BT_3115 (Putative proline dehydrogenase/delta-1-pyrroline-5-carboxylate dehydraogenase), Bacteroides thetaiotaomicron [Q8A340]

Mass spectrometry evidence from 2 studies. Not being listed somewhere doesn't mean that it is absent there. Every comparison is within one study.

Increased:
egg-white protein vs glucose as sole carbon source — Bacteroides thetaiotaomicron VPI-5482 cultures in minimal medium — quantified only in Egg white (n=3)
mucin vs glucose as sole carbon source — Bacteroides thetaiotaomicron VPI-5482 cultures in minimal medium — quantified only in Mucin (n=3)
soy protein vs glucose as sole carbon source — Bacteroides thetaiotaomicron VPI-5482 cultures in minimal medium — quantified only in Soy protein (n=3)
egg-white protein vs yeast protein as sole carbon source — Bacteroides thetaiotaomicron VPI-5482 cultures in minimal medium — 8.4-fold (n=4)
rokA (glucokinase) deletion vs wild type — whole cells of Bacteroides thetaiotaomicron VPI-5482 — 3.7-fold (n=5)
rokA deletion in ppGpp0 background vs ppGpp0 alone — whole cells of Bacteroides thetaiotaomicron VPI-5482 — 6.4-fold (n=6)

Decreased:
ppGpp0 in rokA deletion vs rokA deletion alone — whole cells of Bacteroides thetaiotaomicron VPI-5482 — 1.6-fold (n=5)